**Glycine max LOC100499692 – Embryo-specific protein ATS3B [C6SVI7]**

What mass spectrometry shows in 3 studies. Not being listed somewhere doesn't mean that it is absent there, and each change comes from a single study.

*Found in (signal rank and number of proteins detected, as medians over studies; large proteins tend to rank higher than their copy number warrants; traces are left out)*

radicle	rank 760 of 3100 (1 study)
alternative protein food	rank 1100 of 4300 (1 study)
leaf	rank 2200 of 7200 (1 study)